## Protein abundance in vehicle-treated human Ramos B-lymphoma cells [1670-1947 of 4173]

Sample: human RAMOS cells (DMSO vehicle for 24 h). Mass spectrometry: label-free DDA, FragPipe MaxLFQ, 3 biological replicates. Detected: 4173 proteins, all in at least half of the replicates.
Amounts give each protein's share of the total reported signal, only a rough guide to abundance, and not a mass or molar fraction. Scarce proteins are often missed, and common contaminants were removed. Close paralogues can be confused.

| Rank | Gene | Protein id | Share (ppm) | Found in |
| --- | --- | --- | --- | --- |
| 1670 | RPIA | P49247 | 57 | 3/3 |
| 1671 | WDR36 | Q8NI36 | 57 | 3/3 |
| 1672 | STAP1 | Q9ULZ2 | 57 | 3/3 |
| 1673 | UBE2J1 | Q9Y385 | 57 | 3/3 |
| 1674 | PPA2 | Q9H2U2 | 57 | 3/3 |
| 1675 | MEPCE | Q7L2J0 | 57 | 3/3 |
| 1676 | NSA2 | O95478 | 57 | 3/3 |
| 1677 | PRRC2C | Q9Y520 | 57 | 3/3 |
| 1678 | STAT1 | P42224 | 57 | 3/3 |
| 1679 | COPZ1 | P61923 | 57 | 3/3 |
| 1680 | RBM26 | Q5T8P6 | 57 | 3/3 |
| 1681 | KNTC1 | P50748 | 57 | 3/3 |
| 1682 | PRKRA | O75569 | 57 | 3/3 |
| 1683 | MRPL38 | Q96DV4 | 57 | 3/3 |
| 1684 | NUCB1 | Q02818 | 57 | 3/3 |
| 1685 | GATAD2B | Q8WXI9 | 56 | 3/3 |
| 1686 | SLTM | Q9NWH9 | 56 | 3/3 |
| 1687 | GTF2F1 | P35269 | 56 | 3/3 |
| 1688 | ATP6V1G1 | O75348 | 56 | 3/3 |
| 1689 | CHMP2A | O43633 | 56 | 3/3 |
| 1690 | SDAD1 | Q9NVU7 | 56 | 3/3 |
| 1691 | HNRNPH2 | P55795 | 56 | 3/3 |
| 1692 | CYP51A1 | Q16850 | 56 | 3/3 |
| 1693 | NUP98 | P52948 | 56 | 3/3 |
| 1694 | MRPL42 | Q9Y6G3 | 56 | 3/3 |
| 1695 | PNO1 | Q9NRX1 | 56 | 3/3 |
| 1696 | NDUFS8 | O00217 | 56 | 3/3 |
| 1697 | IMP3 | Q9NV31 | 56 | 3/3 |
| 1698 | RHEB | Q15382 | 56 | 3/3 |
| 1699 | THOC2 | Q8NI27 | 56 | 3/3 |
| 1700 | ABCF3 | Q9NUQ8 | 56 | 3/3 |
| 1701 | POP1 | Q99575 | 56 | 3/3 |
| 1702 | NUP43 | Q8NFH3 | 56 | 3/3 |
| 1703 | NDUFA2 | O43678 | 56 | 3/3 |
| 1704 | GBF1 | Q92538 | 56 | 3/3 |
| 1705 | DDX47 | Q9H0S4 | 56 | 3/3 |
| 1706 | UTP6 | Q9NYH9 | 56 | 3/3 |
| 1707 | XPO5 | Q9HAV4 | 56 | 3/3 |
| 1708 | LANCL1 | O43813 | 56 | 3/3 |
| 1709 | MIX23 | Q4VC31 | 56 | 3/3 |
| 1710 | PARN | O95453 | 56 | 3/3 |
| 1711 | NAPA | P54920 | 56 | 3/3 |
| 1712 | CTCF | P49711 | 56 | 3/3 |
| 1713 | METTL1 | Q9UBP6 | 55 | 3/3 |
| 1714 | NRAS | P01111 | 55 | 3/3 |
| 1715 | TBL3 | Q12788 | 55 | 3/3 |
| 1716 | VAV1 | P15498 | 55 | 3/3 |
| 1717 | FAM50A | Q14320 | 55 | 3/3 |
| 1718 | WDR5 | P61964 | 55 | 3/3 |
| 1719 | UBE3A | Q05086 | 55 | 3/3 |
| 1720 | COPS7B | Q9H9Q2 | 55 | 3/3 |
| 1721 | MAP1S | Q66K74 | 55 | 3/3 |
| 1722 | TBL1XR1 | Q9BZK7 | 55 | 3/3 |
| 1723 | OXA1L | Q15070 | 55 | 3/3 |
| 1724 | MRPL44 | Q9H9J2 | 55 | 3/3 |
| 1725 | MRPS22 | P82650 | 55 | 3/3 |
| 1726 | KDM1A | O60341 | 55 | 3/3 |
| 1727 | MTIF2 | P46199 | 55 | 3/3 |
| 1728 | ACAD9 | Q9H845 | 55 | 3/3 |
| 1729 | SNAP23 | O00161 | 55 | 3/3 |
| 1730 | SRP68 | Q9UHB9 | 55 | 3/3 |
| 1731 | POLR2A | P24928 | 54 | 3/3 |
| 1732 | USP7 | Q93009 | 54 | 3/3 |
| 1733 | MAP1LC3B2 | A6NCE7 | 54 | 3/3 |
| 1734 | MDC1 | Q14676 | 54 | 3/3 |
| 1735 | RBM28 | Q9NW13 | 54 | 3/3 |
| 1736 | DHX36 | Q9H2U1 | 54 | 3/3 |
| 1737 | ESF1 | Q9H501 | 54 | 3/3 |
| 1738 | CTBP1 | Q13363 | 54 | 3/3 |
| 1739 | RAD23A | P54725 | 54 | 3/3 |
| 1740 | GLYR1 | Q49A26 | 54 | 3/3 |
| 1741 | CDK11B | P21127 | 54 | 3/3 |
| 1742 | MCCC2 | Q9HCC0 | 54 | 3/3 |
| 1743 | KDM3B | Q7LBC6 | 54 | 3/3 |
| 1744 | UTP15 | Q8TED0 | 54 | 3/3 |
| 1745 | CBFB | Q13951 | 54 | 3/3 |
| 1746 | GEMIN5 | Q8TEQ6 | 54 | 3/3 |
| 1747 | PPM1A | P35813 | 54 | 3/3 |
| 1748 | GALNT2 | Q10471 | 54 | 3/3 |
| 1749 | CSNK1A1 | P48729 | 54 | 3/3 |
| 1750 | OGA | O60502 | 54 | 3/3 |
| 1751 | SASH3 | O75995 | 53 | 3/3 |
| 1752 | PYCR3 | Q53H96 | 53 | 3/3 |
| 1753 | COG7 | P83436 | 53 | 3/3 |
| 1754 | SREK1 | Q8WXA9 | 53 | 3/3 |
| 1755 | MPHOSPH10 | O00566 | 53 | 3/3 |
| 1756 | TMEM11 | P17152 | 53 | 3/3 |
| 1757 | EIF2B2 | P49770 | 53 | 3/3 |
| 1758 | NEMF | O60524 | 53 | 3/3 |
| 1759 | SCYL2 | Q6P3W7 | 53 | 3/3 |
| 1760 | ABHD10 | Q9NUJ1 | 53 | 3/3 |
| 1761 | PRPF3 | O43395 | 53 | 3/3 |
| 1762 | UPF2 | Q9HAU5 | 53 | 3/3 |
| 1763 | DNASE2 | O00115 | 53 | 3/3 |
| 1764 | CHMP1A | Q9HD42 | 53 | 3/3 |
| 1765 | MRPL16 | Q9NX20 | 53 | 3/3 |
| 1766 | UGDH | O60701 | 53 | 3/3 |
| 1767 | PURA | Q00577 | 53 | 3/3 |
| 1768 | RPE | Q96AT9 | 53 | 3/3 |
| 1769 | PKN1 | Q16512 | 53 | 3/3 |
| 1770 | NPC2 | P61916 | 53 | 3/3 |
| 1771 | IST1 | P53990 | 53 | 3/3 |
| 1772 | AP3D1 | O14617 | 53 | 3/3 |
| 1773 | NOP14 | P78316 | 53 | 3/3 |
| 1774 | POLA1 | P09884 | 53 | 3/3 |
| 1775 | YY1 | P25490 | 53 | 3/3 |
| 1776 | ARPP19 | P56211 | 53 | 2/3 |
| 1777 | POLDIP3 | Q9BY77 | 53 | 3/3 |
| 1778 | TAP1 | Q03518 | 53 | 3/3 |
| 1779 | TMEM30A | Q9NV96 | 53 | 3/3 |
| 1780 | ATP6V1H | Q9UI12 | 53 | 3/3 |
| 1781 | PRKCA | P17252 | 52 | 3/3 |
| 1782 | AP2S1 | P53680 | 52 | 3/3 |
| 1783 | RPAP3 | Q9H6T3 | 52 | 3/3 |
| 1784 | ZC3H13 | Q5T200 | 52 | 3/3 |
| 1785 | NUP35 | Q8NFH5 | 52 | 3/3 |
| 1786 | HLA-DRA | P01903 | 52 | 3/3 |
| 1787 | NUP214 | P35658 | 52 | 3/3 |
| 1788 | ATP2A3 | Q93084 | 52 | 3/3 |
| 1789 | GOLPH3 | Q9H4A6 | 52 | 3/3 |
| 1790 | NUP37 | Q8NFH4 | 52 | 3/3 |
| 1791 | DDI2 | Q5TDH0 | 52 | 3/3 |
| 1792 | CNBP | P62633 | 52 | 3/3 |
| 1793 | CD2AP | Q9Y5K6 | 52 | 3/3 |
| 1794 | MICOS13 | Q5XKP0 | 52 | 3/3 |
| 1795 | WDR43 | Q15061 | 52 | 3/3 |
| 1796 | NDUFS3 | O75489 | 52 | 3/3 |
| 1797 | MARCKSL1 | P49006 | 52 | 3/3 |
| 1798 | GIT2 | Q14161 | 52 | 3/3 |
| 1799 | GLRX5 | Q86SX6 | 52 | 3/3 |
| 1800 | MTA1 | Q13330 | 52 | 3/3 |
| 1801 | SMCHD1 | A6NHR9 | 52 | 3/3 |
| 1802 | NIP7 | Q9Y221 | 52 | 3/3 |
| 1803 | PAFAH1B3 | Q15102 | 51 | 3/3 |
| 1804 | MRPL45 | Q9BRJ2 | 51 | 3/3 |
| 1805 | BID | P55957 | 51 | 3/3 |
| 1806 | UBE2A | P49459 | 51 | 3/3 |
| 1807 | INPP5D | Q92835 | 51 | 3/3 |
| 1808 | TIMM9 | Q9Y5J7 | 51 | 3/3 |
| 1809 | RASSF2 | P50749 | 51 | 3/3 |
| 1810 | MYO1E | Q12965 | 51 | 3/3 |
| 1811 | SCAF4 | O95104 | 51 | 3/3 |
| 1812 | EMC8 | O43402 | 51 | 3/3 |
| 1813 | SMS | P52788 | 51 | 3/3 |
| 1814 | THOC1 | Q96FV9 | 51 | 3/3 |
| 1815 | GRK2 | P25098 | 51 | 3/3 |
| 1816 | ARHGAP45 | Q92619 | 51 | 3/3 |
| 1817 | SORL1 | Q92673 | 51 | 3/3 |
| 1818 | SCPEP1 | Q9HB40 | 51 | 3/3 |
| 1819 | CLPP | Q16740 | 51 | 3/3 |
| 1820 | PPP2R5C | Q13362 | 51 | 3/3 |
| 1821 | PFDN2 | Q9UHV9 | 51 | 3/3 |
| 1822 | PRPF38A | Q8NAV1 | 51 | 3/3 |
| 1823 | HYPK | Q9NX55 | 50 | 3/3 |
| 1824 | HERC4 | Q5GLZ8 | 50 | 3/3 |
| 1825 | ABHD14B | Q96IU4 | 50 | 3/3 |
| 1826 | TRIP13 | Q15645 | 50 | 3/3 |
| 1827 | UTP18 | Q9Y5J1 | 50 | 3/3 |
| 1828 | ATP5MF | P56134 | 50 | 3/3 |
| 1829 | RABGAP1 | Q9Y3P9 | 50 | 3/3 |
| 1830 | ERAP1 | Q9NZ08 | 50 | 3/3 |
| 1831 | LSM14A | Q8ND56 | 50 | 3/3 |
| 1832 | SLC25A19 | Q9HC21 | 50 | 3/3 |
| 1833 | PLPBP | O94903 | 50 | 3/3 |
| 1834 | STRN | O43815 | 50 | 3/3 |
| 1835 | PTCD3 | Q96EY7 | 50 | 3/3 |
| 1836 | MYO18A | Q92614 | 50 | 3/3 |
| 1837 | MRPL37 | Q9BZE1 | 50 | 3/3 |
| 1838 | GTF2B | Q00403 | 50 | 3/3 |
| 1839 | YLPM1 | P49750 | 50 | 3/3 |
| 1840 | CIAO1 | O76071 | 50 | 3/3 |
| 1841 | CAMK4 | Q16566 | 50 | 3/3 |
| 1842 | RANBP3 | Q9H6Z4 | 49 | 3/3 |
| 1843 | NT5DC1 | Q5TFE4 | 49 | 3/3 |
| 1844 | TMED5 | Q9Y3A6 | 49 | 2/3 |
| 1845 | AFG1L | Q8WV93 | 49 | 3/3 |
| 1846 | PPP6R3 | Q5H9R7 | 49 | 3/3 |
| 1847 | HSPA14 | Q0VDF9 | 49 | 3/3 |
| 1848 | AKAP8L | Q9ULX6 | 49 | 3/3 |
| 1849 | YTHDF3 | Q7Z739 | 49 | 3/3 |
| 1850 | TBC1D5 | Q92609 | 49 | 3/3 |
| 1851 | STAT3 | P40763 | 49 | 3/3 |
| 1852 | ACADVL | P49748 | 49 | 3/3 |
| 1853 | COTL1 | Q14019 | 49 | 3/3 |
| 1854 | SART1 | O43290 | 49 | 3/3 |
| 1855 | SQSTM1 | Q13501 | 49 | 3/3 |
| 1856 | SLC25A11 | Q02978 | 49 | 3/3 |
| 1857 | SMARCB1 | Q12824 | 49 | 3/3 |
| 1858 | MLEC | Q14165 | 49 | 3/3 |
| 1859 | SZRD1 | Q7Z422 | 49 | 3/3 |
| 1860 | HTATSF1 | O43719 | 49 | 3/3 |
| 1861 | MMS19 | Q96T76 | 49 | 3/3 |
| 1862 | CCDC25 | Q86WR0 | 48 | 3/3 |
| 1863 | FLOT1 | O75955 | 48 | 3/3 |
| 1864 | SMARCE1 | Q969G3 | 48 | 3/3 |
| 1865 | CRIPT | Q9P021 | 48 | 3/3 |
| 1866 | C8orf33 | Q9H7E9 | 48 | 3/3 |
| 1867 | DFFA | O00273 | 48 | 3/3 |
| 1868 | NPIPB5 | A8MRT5 | 48 | 3/3 |
| 1869 | AKAP1 | Q92667 | 48 | 3/3 |
| 1870 | MRPS35 | P82673 | 48 | 3/3 |
| 1871 | PPP2R5D | Q14738 | 48 | 3/3 |
| 1872 | EED | O75530 | 48 | 3/3 |
| 1873 | CMSS1 | Q9BQ75 | 48 | 3/3 |
| 1874 | QTRT2 | Q9H974 | 48 | 3/3 |
| 1875 | MME | P08473 | 48 | 3/3 |
| 1876 | DDX54 | Q8TDD1 | 48 | 3/3 |
| 1877 | GMPR2 | Q9P2T1 | 48 | 3/3 |
| 1878 | PREB | Q9HCU5 | 48 | 3/3 |
| 1879 | SCYL1 | Q96KG9 | 48 | 3/3 |
| 1880 | RFC1 | P35251 | 48 | 3/3 |
| 1881 | GTF2E2 | P29084 | 48 | 3/3 |
| 1882 | MAP1B | P46821 | 48 | 3/3 |
| 1883 | PPFIBP2 | Q8ND30 | 48 | 3/3 |
| 1884 | SYMPK | Q92797 | 48 | 3/3 |
| 1885 | PAPOLA | P51003 | 48 | 3/3 |
| 1886 | LIG1 | P18858 | 48 | 3/3 |
| 1887 | RBM24 | Q9BX46 | 48 | 3/3 |
| 1888 | SOD2 | P04179 | 48 | 3/3 |
| 1889 | MAVS | Q7Z434 | 48 | 3/3 |
| 1890 | MRPS30 | Q9NP92 | 48 | 3/3 |
| 1891 | MAPK14 | Q16539 | 47 | 3/3 |
| 1892 | YIPF4 | Q9BSR8 | 47 | 3/3 |
| 1893 | SMARCD2 | Q92925 | 47 | 3/3 |
| 1894 | CDC40 | O60508 | 47 | 3/3 |
| 1895 | MMAB | Q96EY8 | 47 | 3/3 |
| 1896 | SRP54 | P61011 | 47 | 3/3 |
| 1897 | UBXN7 | O94888 | 47 | 3/3 |
| 1898 | VPREB3 | Q9UKI3 | 47 | 3/3 |
| 1899 | EVL | Q9UI08 | 47 | 3/3 |
| 1900 | SLC35A4 | L0R6Q1 | 47 | 3/3 |
| 1901 | DNAAF10 | Q96MX6 | 47 | 3/3 |
| 1902 | ABCD3 | P28288 | 47 | 3/3 |
| 1903 | RBBP5 | Q15291 | 47 | 3/3 |
| 1904 | ZNF326 | Q5BKZ1 | 47 | 3/3 |
| 1905 | MRPS31 | Q92665 | 47 | 3/3 |
| 1906 | GM2A | P17900 | 47 | 3/3 |
| 1907 | BET1 | O15155 | 47 | 3/3 |
| 1908 | DYNLT1 | P63172 | 47 | 3/3 |
| 1909 | NELFA | Q9H3P2 | 47 | 3/3 |
| 1910 | DDX20 | Q9UHI6 | 47 | 3/3 |
| 1911 | OSBPL11 | Q9BXB4 | 47 | 3/3 |
| 1912 | GPD1L | Q8N335 | 47 | 3/3 |
| 1913 | MRPL9 | Q9BYD2 | 47 | 3/3 |
| 1914 | TXLNA | P40222 | 47 | 3/3 |
| 1915 | ECPAS | Q5VYK3 | 47 | 3/3 |
| 1916 | LIMA1 | Q9UHB6 | 47 | 3/3 |
| 1917 | POLRMT | O00411 | 47 | 3/3 |
| 1918 | APMAP | Q9HDC9 | 47 | 3/3 |
| 1919 | DNTTIP2 | Q5QJE6 | 47 | 3/3 |
| 1920 | ELP1 | O95163 | 47 | 3/3 |
| 1921 | FIP1L1 | Q6UN15 | 47 | 3/3 |
| 1922 | RNMT | O43148 | 47 | 3/3 |
| 1923 | GOLGA3 | Q08378 | 47 | 3/3 |
| 1924 | NDUFS5 | O43920 | 46 | 3/3 |
| 1925 | DNAJC3 | Q13217 | 46 | 3/3 |
| 1926 | PCYT1A | P49585 | 46 | 3/3 |
| 1927 | WASF2 | Q9Y6W5 | 46 | 3/3 |
| 1928 | SHOC2 | Q9UQ13 | 46 | 3/3 |
| 1929 | NXF1 | Q9UBU9 | 46 | 3/3 |
| 1930 | HBS1L | Q9Y450 | 46 | 3/3 |
| 1931 | IK | Q13123 | 46 | 3/3 |
| 1932 | LRCH1 | Q9Y2L9 | 46 | 3/3 |
| 1933 | FAR1 | Q8WVX9 | 46 | 3/3 |
| 1934 | BICD2 | Q8TD16 | 46 | 3/3 |
| 1935 | SAMHD1 | Q9Y3Z3 | 46 | 3/3 |
| 1936 | SMAP2 | Q8WU79 | 46 | 3/3 |
| 1937 | KIF2A | O00139 | 46 | 3/3 |
| 1938 | OSTC | Q9NRP0 | 46 | 3/3 |
| 1939 | EMC2 | Q15006 | 46 | 3/3 |
| 1940 | NIPSNAP2 | O75323 | 46 | 3/3 |
| 1941 | TRABD | Q9H4I3 | 46 | 3/3 |
| 1942 | MRPS2 | Q9Y399 | 46 | 3/3 |
| 1943 | SUPT4H1 | P63272 | 46 | 3/3 |
| 1944 | NUCB2 | P80303 | 46 | 3/3 |
| 1945 | MAP4K4 | O95819 | 46 | 3/3 |
| 1946 | KCNAB2 | Q13303 | 46 | 3/3 |
| 1947 | GRN | P28799 | 46 | 3/3 |